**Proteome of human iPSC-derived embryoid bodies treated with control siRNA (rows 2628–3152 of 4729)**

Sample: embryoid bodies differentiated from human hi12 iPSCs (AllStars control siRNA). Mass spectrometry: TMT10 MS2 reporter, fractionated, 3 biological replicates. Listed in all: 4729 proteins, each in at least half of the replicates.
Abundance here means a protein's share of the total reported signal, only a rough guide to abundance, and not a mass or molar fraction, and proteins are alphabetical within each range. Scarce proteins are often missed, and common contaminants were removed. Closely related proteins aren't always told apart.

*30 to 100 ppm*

| Gene | Protein name |
| --- | --- |
| AAK1 | Uncharacterized protein FLJ45252 |
| AAR2 | Protein AAR2 homolog |
| AATF | Protein AATF |
| ABCD2 | ATP-binding cassette sub-family D member 2 |
| ABCD3 | ATP-binding cassette sub-family D member 3 |
| ABCF3 | ATP-binding cassette sub-family F member 3 |
| ABHD10 | Palmitoyl-protein thioesterase ABHD10, mitochondrial |
| ABHD12 | Lysophosphatidylserine lipase ABHD12 |
| ABR | Active breakpoint cluster region-related protein |
| ACADSB | Short/branched chain specific acyl-CoA dehydrogenase, mitochondrial |
| ACOT1/ACOT2 | Acyl-coenzyme A thioesterase 1 |
| ACOX1 | Peroxisomal acyl-coenzyme A oxidase 1 |
| ACSS2 | Acetyl-coenzyme A synthetase, cytoplasmic |
| ACTR10 | Actin-related protein 10 |
| ADA | Adenosine deaminase |
| ADD2 | Beta-adducin |
| AGPAT4 | 1-acyl-sn-glycerol-3-phosphate acyltransferase delta |
| AIF1L | Allograft inflammatory factor 1-like |
| AKAP13 | A-kinase anchor protein 13 |
| AKAP17A | A-kinase anchor protein 17A |
| AKAP9 | A-kinase anchor protein 9 |
| AKT2 | RAC-beta serine/threonine-protein kinase |
| ANAPC7 | Anaphase-promoting complex subunit 7 |
| ANKRD28 | Serine/threonine-protein phosphatase 6 regulatory ankyrin repeat subunit A |
| ANKS1A | Ankyrin repeat and SAM domain-containing protein 1A |
| ANO10 | Anoctamin-10 |
| AP3M1 | AP-3 complex subunit mu-1 |
| AP3S1 | AP-3 complex subunit sigma-1 |
| APIP | Methylthioribulose-1-phosphate dehydratase |
| APLNR | Apelin receptor |
| ARAP1 | Arf-GAP with Rho-GAP domain, ANK repeat and PH domain-containing protein 1 |
| ARF6 | ADP-ribosylation factor 6 |
| ARFGAP3 | ADP-ribosylation factor GTPase-activating protein 3 |
| ARFGEF2 | Brefeldin A-inhibited guanine nucleotide-exchange protein 2 |
| ARFIP2 | Arfaptin-2 |
| ARHGAP12 | Rho GTPase-activating protein 12 |
| ARHGAP28 | Rho GTPase-activating protein 28 |
| ARHGAP29 | Rho GTPase-activating protein 29 |
| ARID2 | AT-rich interactive domain-containing protein 2 |
| ARL1 | ADP-ribosylation factor-like protein 1 |
| ARL14EP | ARL14 effector protein |
| ARL2BP | ADP-ribosylation factor-like protein 2-binding protein |
| ARL6IP4 | ADP-ribosylation factor-like protein 6-interacting protein 4 |
| ARMC6 | Armadillo repeat-containing protein 6 |
| ARMC8 | Armadillo repeat-containing protein 8 |
| ARMCX1 | Armadillo repeat-containing X-linked protein 1 |
| ARSB | Arylsulfatase B |
| ASF1A | Histone chaperone ASF1A |
| ATE1 | Arginyl-tRNA--protein transferase 1 |
| ATG3 | Ubiquitin-like-conjugating enzyme ATG3 |
| ATP2B3 | Plasma membrane calcium-transporting ATPase 3 |
| ATP5MF | ATP synthase F(0) complex subunit f, mitochondrial |
| ATP6AP1 | V-type proton ATPase subunit S1 |
| ATP6AP2 | Renin receptor |
| ATP6V1F | V-type proton ATPase subunit F |
| ATRX | Transcriptional regulator ATRX |
| ATXN2 | Ataxin-2 |
| AUP1 | Lipid droplet-regulating VLDL assembly factor AUP1 |
| AVEN | Cell death regulator Aven |
| BACC1 | BPTF-associated chromatin complex component 1 |
| BAG5 | BAG family molecular chaperone regulator 5 |
| BAZ1A | Bromodomain adjacent to zinc finger domain protein 1A |
| BLM | RecQ-like DNA helicase BLM |
| BOD1L1 | Biorientation of chromosomes in cell division protein 1-like 1 |
| BOLA2 | BolA-like protein 2 |
| BRK1 | Protein BRICK1 |
| BROX | BRO1 domain-containing protein BROX |
| BYSL | Bystin |
| C12orf57 | Protein C10 |
| C1GALT1 | Glycoprotein-N-acetylgalactosamine 3-beta-galactosyltransferase 1 |
| CAB39L | Calcium-binding protein 39-like |
| CASTOR2 | Cytosolic arginine sensor for mTORC1 subunit 2 |
| CBFB | Core-binding factor subunit beta |
| CCDC137 | Coiled-coil domain-containing protein 137 |
| CCNA2 | Cyclin-A2 |
| CCNK | Cyclin-K |
| CD63 | CD63 antigen |
| CDC123 | Translation initiation factor eIF2 assembly protein |
| CDC34 | Ubiquitin-conjugating enzyme E2 R1 |
| CDK5RAP3 | CDK5 regulatory subunit-associated protein 3 |
| CDK9 | Cyclin-dependent kinase 9 |
| CECR2 | Chromatin remodeling regulator CECR2 |
| CER1 | Cerberus |
| CERT1 | Ceramide transfer protein |
| CFAP298 | Cilia- and flagella-associated protein 298 |
| CHID1 | Chitinase domain-containing protein 1 |
| CHLSN | Protein cholesin |
| CIAO1 | Probable cytosolic iron-sulfur protein assembly protein CIAO1 |
| CISD1 | CDGSH iron-sulfur domain-containing protein 1 |
| CIT | Citron Rho-interacting kinase |
| CLEC16A | Protein CLEC16A |
| CLPB | Mitochondrial disaggregase |
| CMPK1 | UMP-CMP kinase |
| CNOT2 | CCR4-NOT transcription complex subunit 2 |
| COA3 | Cytochrome c oxidase assembly factor 3 homolog, mitochondrial |
| COCH | Cochlin |
| COG2 | Conserved oligomeric Golgi complex subunit 2 |
| COG3 | Conserved oligomeric Golgi complex subunit 3 |
| COIL | Coilin |
| COMMD3-BMI1 | Polycomb complex protein BMI-1 |
| COPS7A | COP9 signalosome complex subunit 7a |
| COPS8 | COP9 signalosome complex subunit 8 |
| COX6B1 | Cytochrome c oxidase subunit 6B1 |
| COX7A2 | Cytochrome c oxidase subunit 7A2, mitochondrial |
| CPS1 | Carbamoyl-phosphate synthase [ammonia], mitochondrial |
| CPSF4 | Cleavage and polyadenylation specificity factor subunit 4 |
| CRB2 | Protein crumbs homolog 2 |
| CREB1/ATF1 | Cyclic AMP-responsive element-binding protein 1 |
| CREBBP | CREB-binding protein |
| CROCC | Rootletin |
| CSNK1A1 | Casein kinase I isoform alpha |
| CTDSPL2 | CTD small phosphatase-like protein 2 |
| CTSZ | Cathepsin Z |
| CWC22 | Pre-mRNA-splicing factor CWC22 homolog |
| CXCL14 | C-X-C motif chemokine 14 |
| CYB5A | Cytochrome b5 |
| CYP20A1 | Cytochrome P450 20A1 |
| CYP27A1 | Sterol 26-hydroxylase, mitochondrial |
| DAG1 | Dystroglycan 1 |
| DBI | Acyl-CoA-binding protein |
| DCLK1 | Serine/threonine-protein kinase DCLK1 |
| DCTN5 | Dynactin subunit 5 |
| DCTPP1 | dCTP pyrophosphatase 1 |
| DCUN1D1 | DCN1-like protein 1 |
| DCUN1D5 | DCN1-like protein 5 |
| DDX56 | Probable ATP-dependent RNA helicase DDX56 |
| DESI1 | Desumoylating isopeptidase 1 |
| DHPS | Deoxyhypusine synthase |
| DHRS7 | Dehydrogenase/reductase SDR family member 7 |
| DHX38 | Pre-mRNA-splicing factor ATP-dependent RNA helicase PRP16 |
| DIS3L2 | DIS3-like exonuclease 2 |
| DNAAF10 | Dynein axonemal assembly factor 10 |
| DNAH12 | Dynein axonemal heavy chain 12 |
| DNASE2 | Deoxyribonuclease-2-alpha |
| DPCD | Protein DPCD |
| DPH5 | Diphthine methyl ester synthase |
| DSN1 | Kinetochore-associated protein DSN1 homolog |
| DYNLT1 | Dynein light chain Tctex-type 1 |
| EARS2 | Nondiscriminating glutamyl-tRNA synthetase EARS2, mitochondrial |
| EED | Polycomb protein EED |
| EEFSEC | Selenocysteine-specific elongation factor |
| EFNB1 | Ephrin-B1 |
| EHMT1 | Histone-lysine N-methyltransferase EHMT1 |
| EHMT2 | Histone-lysine N-methyltransferase EHMT2 |
| EIF1AD | Probable RNA-binding protein EIF1AD |
| EIF2B2 | Translation initiation factor eIF2B subunit beta |
| EIF2B3 | Translation initiation factor eIF2B subunit gamma |
| EIF2B4 | Translation initiation factor eIF2B subunit delta |
| EIF2B5 | Translation initiation factor eIF2B subunit epsilon |
| ELMO1 | Engulfment and cell motility protein 1 |
| EMC4 | ER membrane protein complex subunit 4 |
| ENOPH1 | Enolase-phosphatase E1 |
| ENPP1 | Ectonucleotide pyrophosphatase/phosphodiesterase family member 1 |
| EPB41 | Protein 4.1 |
| EPHA2 | Ephrin type-A receptor 2 |
| ERCC2 | General transcription and DNA repair factor IIH helicase subunit XPD |
| ERCC6L | DNA excision repair protein ERCC-6-like |
| ERGIC1 | Endoplasmic reticulum-Golgi intermediate compartment protein 1 |
| ERGIC3 | Endoplasmic reticulum-Golgi intermediate compartment protein 3 |
| ERI3 | ERI1 exoribonuclease 3 |
| ESRP1 | Epithelial splicing regulatory protein 1 |
| EXOC4 | Exocyst complex component 4 |
| EXOC6B | Exocyst complex component 6B |
| EXOSC2 | Exosome complex component RRP4 |
| EXOSC6 | Exosome complex component MTR3 |
| EXOSC7 | Exosome complex component RRP42 |
| FADS1 | Acyl-CoA (8-3)-desaturase |
| FAM114A2 | Protein FAM114A2 |
| FAM118B | Protein FAM118B |
| FBLIM1 | Filamin-binding LIM protein 1 |
| FBXO22 | F-box only protein 22 |
| FCF1 | rRNA-processing protein FCF1 homolog |
| FGF2 | Fibroblast growth factor 2 |
| FHIP2A | FHF complex subunit HOOK interacting protein 2A |
| FHL3 | Four and a half LIM domains protein 3 |
| FHOD1 | FH1/FH2 domain-containing protein 1 |
| FKBP14 | Peptidyl-prolyl cis-trans isomerase FKBP14 |
| FLAD1 | FAD synthase |
| FMOD | Fibromodulin |
| FRAS1 | Extracellular matrix organizing protein FRAS1 |
| FTH1 | Ferritin heavy chain |
| FUT8 | Alpha-(1,6)-fucosyltransferase |
| FXN | Frataxin, mitochondrial |
| FYTTD1 | UAP56-interacting factor |
| GAA | Lysosomal alpha-glucosidase |
| GADD45GIP1 | Large ribosomal subunit protein mL64 |
| GALK1 | Galactokinase |
| GATAD2B | Transcriptional repressor p66-beta |
| GATB | Glutamyl-tRNA(Gln) amidotransferase subunit B, mitochondrial |
| GGA3 | ADP-ribosylation factor-binding protein GGA3 |
| GID8 | Glucose-induced degradation protein 8 homolog |
| GIGYF1 | GRB10-interacting GYF protein 1 |
| GINS3 | DNA replication complex GINS protein PSF3 |
| GINS4 | DNA replication complex GINS protein SLD5 |
| GIPC1 | PDZ domain-containing protein GIPC1 |
| GLMN | Glomulin |
| GMPPA | Mannose-1-phosphate guanylyltransferase regulatory subunit alpha |
| GMPR2 | GMP reductase 2 |
| GNL3L | Guanine nucleotide-binding protein-like 3-like protein |
| GNPNAT1 | Glucosamine 6-phosphate N-acetyltransferase |
| GOLPH3 | Golgi phosphoprotein 3 |
| GOLPH3L | Golgi phosphoprotein 3-like |
| GOLT1B | Vesicle transport protein GOT1B |
| GPATCH4 | G patch domain-containing protein 4 |
| GPHN | Gephyrin |
| GPRC5C | G-protein coupled receptor family C group 5 member C |
| GTF3C2 | General transcription factor 3C polypeptide 2 |
| GTF3C5 | General transcription factor 3C polypeptide 5 |
| HAGH | Hydroxyacylglutathione hydrolase, mitochondrial |
| HAUS6 | HAUS augmin-like complex subunit 6 |
| HCCS | Holocytochrome c-type synthase |
| HDAC1 | Histone deacetylase 1 |
| HDHD5 | Haloacid dehalogenase-like hydrolase domain-containing 5 |
| HEXIM1/HEXIM2 | Protein HEXIM1 |
| HMBS | Porphobilinogen deaminase |
| HMGA2 | High mobility group protein HMGI-C |
| HMGN5 | High mobility group nucleosome-binding domain-containing protein 5 |
| HPGD | 15-hydroxyprostaglandin dehydrogenase [NAD(+)] |
| HPR/HP | Haptoglobin-related protein |
| HSDL2 | Hydroxysteroid dehydrogenase-like protein 2 |
| HTT | Huntingtin |
| IFT25 | Intraflagellar transport protein 25 homolog |
| IGSF3 | Immunoglobulin superfamily member 3 |
| ILKAP | Integrin-linked kinase-associated serine/threonine phosphatase 2C |
| IMP3 | U3 small nucleolar ribonucleoprotein protein IMP3 |
| INTS13 | Integrator complex subunit 13 |
| INTS3 | Integrator complex subunit 3 |
| IPO11 | Importin-11 |
| IRF2BPL | Probable E3 ubiquitin-protein ligase IRF2BPL |
| ISG15 | Ubiquitin-like protein ISG15 |
| KDM5C | Lysine-specific demethylase 5C |
| KIAA1143 | Uncharacterized protein KIAA1143 |
| KIF15 | Kinesin-like protein KIF15 |
| KIF20A | Kinesin-like protein KIF20A |
| KIN | DNA/RNA-binding protein KIN17 |
| KLC4 | Kinesin light chain 4 |
| KNOP1 | Lysine-rich nucleolar protein 1 |
| LACTB2 | Endoribonuclease LACTB2 |
| LAMTOR4 | Ragulator complex protein LAMTOR4 |
| LANCL2 | LanC-like protein 2 |
| LARP7 | La-related protein 7 |
| LCP1 | Plastin-2 |
| LGALS3BP | Galectin-3-binding protein |
| LIMD2 | LIM domain-containing protein 2 |
| LMAN2L | VIP36-like protein |
| LPCAT1 | Lysophosphatidylcholine acyltransferase 1 |
| LRATD2 | Protein LRATD2 |
| LRP2 | Low-density lipoprotein receptor-related protein 2 |
| LRRC57 | Leucine-rich repeat-containing protein 57 |
| LSM1 | U6 snRNA-associated Sm-like protein LSm1 |
| LTN1 | E3 ubiquitin-protein ligase listerin |
| MAEA | E3 ubiquitin-protein transferase MAEA |
| MAGED1 | Melanoma-associated antigen D1 |
| MAN2B1 | Lysosomal alpha-mannosidase |
| MAP2K4 | Dual specificity mitogen-activated protein kinase kinase 4 |
| MAPK8 | Mitogen-activated protein kinase 8 |
| MAPK9 | Mitogen-activated protein kinase 9 |
| MAPKAPK2 | MAP kinase-activated protein kinase 2 |
| MARCKSL1 | MARCKS-related protein |
| MCC | Colorectal mutant cancer protein |
| MCRIP1 | Mapk-regulated corepressor-interacting protein 1 |
| MCU | Calcium uniporter protein, mitochondrial |
| ME1 | NADP-dependent malic enzyme |
| MED17 | Mediator of RNA polymerase II transcription subunit 17 |
| MEMO1 | Protein MEMO1 |
| METTL5 | rRNA N(6)-adenosine-methyltransferase METTL5 |
| MFN1 | Mitofusin-1 |
| MFSD10 | Major facilitator superfamily domain-containing protein 10 |
| MGME1 | Mitochondrial genome maintenance exonuclease 1 |
| MID1 | E3 ubiquitin-protein ligase Midline-1 |
| MINPP1 | Multiple inositol polyphosphate phosphatase 1 |
| MIOS | GATOR2 complex protein MIOS |
| MORC2 | ATPase MORC2 |
| MPDZ | Multiple PDZ domain protein |
| MPHOSPH8 | M-phase phosphoprotein 8 |
| MPZL1 | Myelin protein zero-like protein 1 |
| MRI1 | Methylthioribose-1-phosphate isomerase |
| MRPL13 | Large ribosomal subunit protein uL13m |
| MRPL2 | Large ribosomal subunit protein uL2m |
| MRPL20 | Large ribosomal subunit protein bL20m |
| MRPL22 | Large ribosomal subunit protein uL22m |
| MRPL24 | Large ribosomal subunit protein uL24m |
| MRPL41 | Large ribosomal subunit protein mL41 |
| MRPL45 | Large ribosomal subunit protein mL45 |
| MRPL48 | Large ribosomal subunit protein mL48 |
| MRPS17 | Small ribosomal subunit protein uS17m |
| MRPS18A | Large ribosomal subunit protein mL66 |
| MRPS18B | Small ribosomal subunit protein mS40 |
| MRPS2 | Small ribosomal subunit protein uS2m |
| MRPS35 | Small ribosomal subunit protein mS35 |
| MSI2 | RNA-binding protein Musashi homolog 2 |
| MSTO1 | Protein misato homolog 1 |
| MT-CO2 | Cytochrome c oxidase subunit 2 |
| MT1H | Metallothionein-1H |
| MTCH1 | Mitochondrial carrier homolog 1 |
| MTMR6 | Phosphatidylinositol-3,5-bisphosphate 3-phosphatase MTMR6 |
| MTX1 | Metaxin-1 |
| MYH14 | Myosin-14 |
| MYL3 | Myosin light chain 3 |
| MYO18A | Unconventional myosin-XVIIIa |
| MYO1D | Unconventional myosin-Id |
| N4BP2 | NEDD4-binding protein 2 |
| NAGA | Alpha-N-acetylgalactosaminidase |
| NCBP2 | Nuclear cap-binding protein subunit 2 |
| NDRG2 | Protein NDRG2 |
| NDRG3 | Protein NDRG3 |
| NDUFA11 | NADH dehydrogenase [ubiquinone] 1 alpha subcomplex subunit 11 |
| NDUFA12 | NADH dehydrogenase [ubiquinone] 1 alpha subcomplex subunit 12 |
| NDUFA6 | NADH dehydrogenase [ubiquinone] 1 alpha subcomplex subunit 6 |
| NDUFAF4 | NADH dehydrogenase [ubiquinone] 1 alpha subcomplex assembly factor 4 |
| NDUFB6 | NADH dehydrogenase [ubiquinone] 1 beta subcomplex subunit 6 |
| NDUFS6 | NADH dehydrogenase [ubiquinone] iron-sulfur protein 6, mitochondrial |
| NDUFS8 | NADH dehydrogenase [ubiquinone] iron-sulfur protein 8, mitochondrial |
| NEXN | Nexilin |
| NFYC | Nuclear transcription factor Y subunit gamma |
| NIPSNAP3A | Protein NipSnap homolog 3A |
| NOM1 | Nucleolar MIF4G domain-containing protein 1 |
| NOVA2/NOVA1 | RNA-binding protein Nova-2 |
| NPC1 | NPC intracellular cholesterol transporter 1 |
| NQO2 | Ribosyldihydronicotinamide dehydrogenase [quinone] |
| NUBP1 | Cytosolic Fe-S cluster assembly factor NUBP1 |
| NUCKS1 | Nuclear ubiquitous casein and cyclin-dependent kinase substrate 1 |
| NUDCD2 | NudC domain-containing protein 2 |
| NUDT1 | Oxidized purine nucleoside triphosphate hydrolase |
| NUDT16L1 | Tudor-interacting repair regulator protein |
| OARD1 | ADP-ribose glycohydrolase OARD1 |
| OGFR | Opioid growth factor receptor |
| OLFML3 | Olfactomedin-like protein 3 |
| P3H4 | Endoplasmic reticulum protein SC65 |
| PACSIN3 | Protein kinase C and casein kinase substrate in neurons protein 3 |
| PANK4 | 4'-phosphopantetheine phosphatase |
| PCCA | Propionyl-CoA carboxylase alpha chain, mitochondrial |
| PCDHGA11/PCDHGA1/PCDHGA5/… | Protocadherin gamma-A11 |
| PCOLCE | Procollagen C-endopeptidase enhancer 1 |
| PDE12 | 2',5'-phosphodiesterase 12 |
| PDIA5 | Protein disulfide-isomerase A5 |
| PDK1 | [Pyruvate dehydrogenase (acetyl-transferring)] kinase isozyme 1, mitochondrial |
| PDPK1/PDPK2P | 3-phosphoinositide-dependent protein kinase 1 |
| PDZD11 | PDZ domain-containing protein 11 |
| PEX14 | Peroxisomal membrane protein PEX14 |
| PGP | Glycerol-3-phosphate phosphatase |
| PHLDB2 | Pleckstrin homology-like domain family B member 2 |
| PI4K2A | Phosphatidylinositol 4-kinase type 2-alpha |
| PIK3R4 | Phosphoinositide 3-kinase regulatory subunit 4 |
| PIP4K2A | Phosphatidylinositol 5-phosphate 4-kinase type-2 alpha |
| PIR | Pirin |
| PITHD1 | PITH domain-containing protein 1 |
| PLXNA1 | Plexin-A1 |
| PNKP | Bifunctional polynucleotide phosphatase/kinase |
| POLD2 | DNA polymerase delta subunit 2 |
| POLE | DNA polymerase epsilon catalytic subunit A |
| POLE3 | DNA polymerase epsilon subunit 3 |
| POLR1C | DNA-directed RNA polymerases I and III subunit RPAC1 |
| POLR1G | DNA-directed RNA polymerase I subunit RPA34 |
| POLR2H | DNA-directed RNA polymerases I, II, and III subunit RPABC3 |
| POLR2J | DNA-directed RNA polymerase II subunit RPB11-a |
| POLR2L | DNA-directed RNA polymerases I, II, and III subunit RPABC5 |
| POM121C | Nuclear envelope pore membrane protein POM 121C |
| POU5F1 | POU domain, class 5, transcription factor 1 |
| PPP2R5A | Serine/threonine-protein phosphatase 2A 56 kDa regulatory subunit alpha isoform |
| PPP4R2 | Serine/threonine-protein phosphatase 4 regulatory subunit 2 |
| PPP6R2 | Serine/threonine-protein phosphatase 6 regulatory subunit 2 |
| PRIM2 | DNA primase large subunit |
| PRKACB | cAMP-dependent protein kinase catalytic subunit beta |
| PRPF38B | Pre-mRNA-splicing factor 38B |
| PSME3IP1 | PSME3-interacting protein |
| PTGES2 | Prostaglandin E synthase 2 |
| PTMA | Prothymosin alpha |
| PTP4A2 | Protein tyrosine phosphatase type IVA 2 |
| PTPN11 | Tyrosine-protein phosphatase non-receptor type 11 |
| PTPRG | Receptor-type tyrosine-protein phosphatase gamma |
| PTRH2 | Peptidyl-tRNA hydrolase 2, mitochondrial |
| QNG1 | Queuosine 5'-phosphate N-glycosylase/hydrolase |
| QTRT2 | Queuine tRNA-ribosyltransferase accessory subunit 2 |
| RAB21 | Ras-related protein Rab-21 |
| RAB22A | Ras-related protein Rab-22A |
| RAB3D | Ras-related protein Rab-3D |
| RAB4A | Ras-related protein Rab-4A |
| RAB5A | Ras-related protein Rab-5A |
| RAB5B | Ras-related protein Rab-5B |
| RABGEF1 | Rab5 GDP/GTP exchange factor |
| RABGGTB | Geranylgeranyl transferase type-2 subunit beta |
| RAD23A | UV excision repair protein RAD23 homolog A |
| RAMAC/RAMACL | RNA guanine-N7 methyltransferase activating subunit |
| RAP1A | Ras-related protein Rap-1A |
| RAP2B | Ras-related protein Rap-2b |
| RAPH1 | Ras-associated and pleckstrin homology domains-containing protein 1 |
| RB1 | Retinoblastoma-associated protein |
| RBBP5 | Retinoblastoma-binding protein 5 |
| RBBP6 | E3 ubiquitin-protein ligase RBBP6 |
| RBFOX2 | RNA binding protein fox-1 homolog 2 |
| RBM42 | RNA-binding protein 42 |
| RBM6 | RNA-binding protein 6 |
| RBPMS | RNA-binding protein with multiple splicing |
| RER1 | Protein RER1 |
| REXO4 | RNA exonuclease 4 |
| RIMOC1 | RAB7A-interacting MON1-CCZ1 complex subunit 1 |
| RMDN3 | Regulator of microtubule dynamics protein 3 |
| RNASEH2B | Ribonuclease H2 subunit B |
| RPA3 | Replication protein A 14 kDa subunit |
| RPAIN | RPA-interacting protein |
| RPP38 | Ribonuclease P protein subunit p38 |
| RPS6KB1 | Ribosomal protein S6 kinase beta-1 |
| RRP1 | Ribosomal RNA processing protein 1 homolog A |
| RSRC1 | Serine/Arginine-related protein 53 |
| RTKN | Rhotekin |
| RYBP | RING1 and YY1-binding protein |
| SAP30BP | SAP30-binding protein |
| SC5D | Lathosterol oxidase |
| SCAF8 | SR-related and CTD-associated factor 8 |
| SCAMP1 | Secretory carrier-associated membrane protein 1 |
| SCCPDH | Saccharopine dehydrogenase-like oxidoreductase |
| SCD | Stearoyl-CoA desaturase |
| SCRIB | Protein scribble homolog |
| SEC24B | Protein transport protein Sec24B |
| SELENOF | Selenoprotein F |
| SEPTIN5 | Septin-5 |
| SEPTIN6 | Septin-6 |
| SFXN3 | Sideroflexin-3 |
| SINHCAF | SIN3-HDAC complex-associated factor |
| SLC27A4 | Long-chain fatty acid transport protein 4 |
| SLC34A3 | Sodium-dependent phosphate transport protein 2C |
| SLC35B2 | Adenosine 3'-phospho 5'-phosphosulfate transporter 1 |
| SLC38A2 | Sodium-coupled neutral amino acid symporter 2 |
| SLC4A1AP | Kanadaptin |
| SLC9C2 | Sodium/hydrogen exchanger 11 |
| SLX9 | Ribosome biogenesis protein SLX9 homolog |
| SMN1 | Survival motor neuron protein |
| SMPD4 | Sphingomyelin phosphodiesterase 4 |
| SNAP29 | Synaptosomal-associated protein 29 |
| SNF8 | Vacuolar-sorting protein SNF8 |
| SNRPD1 | Small nuclear ribonucleoprotein Sm D1 |
| SNRPE | Small nuclear ribonucleoprotein E |
| SNX4 | Sorting nexin-4 |
| SORBS3 | Vinexin |
| SP3 | Transcription factor Sp3 |
| SPCS1 | Signal peptidase complex subunit 1 |
| SPINT1 | Kunitz-type protease inhibitor 1 |
| SPON1 | Spondin-1 |
| SPTLC2 | Serine palmitoyltransferase 2 |
| SRP19 | Signal recognition particle 19 kDa protein |
| SRSF10 | Serine/arginine-rich splicing factor 10 |
| STAT3 | Signal transducer and activator of transcription 3 |
| STAT5A/STAT5B | Signal transducer and activator of transcription 5A |
| STK3 | Serine/threonine-protein kinase 3 |
| STON1 | Stonin-1 |
| STX6 | Syntaxin-6 |
| STX7 | Syntaxin-7 |
| SUGP2 | SURP and G-patch domain-containing protein 2 |
| SULT1A1/SULT1A2 | Sulfotransferase 1A1 |
| SUPT4H1 | Transcription elongation factor SPT4 |
| SURF4 | Surfeit locus protein 4 |
| SYNJ2BP | Synaptojanin-2-binding protein |
| TAB1 | TGF-beta-activated kinase 1 and MAP3K7-binding protein 1 |
| TAF6 | Transcription initiation factor TFIID subunit 6 |
| TBC1D23 | TBC1 domain family member 23 |
| TBCC | Tubulin-specific chaperone C |
| TBX3/TBX2 | T-box transcription factor TBX3 |
| TCF4 | Transcription factor 4 |
| TEAD1 | Transcriptional enhancer factor TEF-1 |
| TELO2 | Telomere length regulation protein TEL2 homolog |
| TET1 | Methylcytosine dioxygenase TET1 |
| TFCP2 | Alpha-globin transcription factor CP2 |
| TGFBR3 | Transforming growth factor beta receptor type 3 |
| THOC5 | THO complex subunit 5 |
| THY1 | Thy-1 membrane glycoprotein |
| TM9SF1 | Transmembrane 9 superfamily member 1 |
| TMBIM6 | Bax inhibitor 1 |
| TMED5 | Transmembrane emp24 domain-containing protein 5 |
| TMEM245 | Transmembrane protein 245 |
| TMEM87A | Transmembrane protein 87A |
| TMX3 | Protein disulfide-isomerase TMX3 |
| TNPO3 | Transportin-3 |
| TOMM22 | Mitochondrial import receptor subunit TOM22 homolog |
| TOR1AIP1 | Torsin-1A-interacting protein 1 |
| TOX4 | TOX high mobility group box family member 4 |
| TP53I11 | Tumor protein p53-inducible protein 11 |
| TP53I3 | Quinone oxidoreductase PIG3 |
| TP53RK | EKC/KEOPS complex subunit TP53RK |
| TPMT | Thiopurine S-methyltransferase |
| TRIP13 | Pachytene checkpoint protein 2 homolog |
| TRMT112 | Multifunctional methyltransferase subunit TRM112-like protein |
| TRMT6 | tRNA (adenine(58)-N(1))-methyltransferase non-catalytic subunit TRM6 |
| TRRAP | Transformation/transcription domain-associated protein |
| TSC22D2 | TSC22 domain family protein 2 |
| TST | Thiosulfate sulfurtransferase |
| TTI1 | TELO2-interacting protein 1 homolog |
| TUBA4A | Tubulin alpha-4A chain |
| TUBG1/TUBG2 | Tubulin gamma-1 chain |
| TXLNG | Gamma-taxilin |
| UBE4A | Ubiquitin conjugation factor E4 A |
| UBE4B | Ubiquitin conjugation factor E4 B |
| UNC13B | Protein unc-13 homolog B |
| UPF2 | Regulator of nonsense transcripts 2 |
| USP22 | Ubiquitin carboxyl-terminal hydrolase 22 |
| UTP6 | U3 small nucleolar RNA-associated protein 6 homolog |
| VAMP7 | Vesicle-associated membrane protein 7 |
| VKORC1L1 | Vitamin K epoxide reductase complex subunit 1-like protein 1 |
| VPS16 | Vacuolar protein sorting-associated protein 16 homolog |
| VPS18 | Vacuolar protein sorting-associated protein 18 homolog |
| VPS36 | Vacuolar protein-sorting-associated protein 36 |
| VRK2 | Serine/threonine-protein kinase VRK2 |
| WDR26 | WD repeat-containing protein 26 |
| WDR46 | WD repeat-containing protein 46 |
| WDR6 | tRNA (34-2'-O)-methyltransferase regulator WDR6 |
| WHAMM | WASP homolog-associated protein with actin, membranes and microtubules |
| WIPI2 | WD repeat domain phosphoinositide-interacting protein 2 |
| XYLT1 | Xylosyltransferase 1 |
| YES1 | Tyrosine-protein kinase Yes |
| YIPF5 | Protein YIPF5 |
| YTHDF1 | YTH domain-containing family protein 1 |
| ZBTB10 | Zinc finger and BTB domain-containing protein 10 |
| ZC3H4 | Zinc finger CCCH domain-containing protein 4 |
| ZFPL1 | Zinc finger protein-like 1 |
| ZFYVE16 | Zinc finger FYVE domain-containing protein 16 |
| ZMAT2 | Zinc finger matrin-type protein 2 |
| ZNF318 | Zinc finger protein 318 |
| ZNF598 | E3 ubiquitin-protein ligase ZNF598 |
| ZNF706 | Zinc finger protein 706 |
| ZNF830 | Zinc finger protein 830 |
| ZNF90 | Zinc finger protein 90 |
| ZNF93 | Zinc finger protein 93 |
| ZNHIT6 | Box C/D snoRNA protein 1 |
| ZNRD2 | Protein ZNRD2 |
| ZWILCH | Protein zwilch homolog |